PBANKA_1035200 – LCCL domain-containing protein in Plasmodium berghei

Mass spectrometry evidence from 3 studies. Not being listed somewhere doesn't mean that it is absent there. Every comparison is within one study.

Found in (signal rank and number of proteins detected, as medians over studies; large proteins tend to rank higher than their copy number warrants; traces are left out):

zygotes: rank 74 of 1200 (1 study)

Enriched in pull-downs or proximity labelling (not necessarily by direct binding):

mCherry-PP1c pull-down vs wild-type control pull-down — anti-RFP pull-downs from Plasmodium berghei ANKA gametocytes — 2× (n=5)
LAP3::GFP pull-down vs LAP3-KO GFP control pull-down, without crosslinking — anti-GFP pull-downs from Plasmodium berghei ookinetes expressing LAP3::GFP vs anti-GFP pull-downs from Plasmodium berghei ookinetes of LAP3 knockout parasites expressing GFP — 110× (n=2)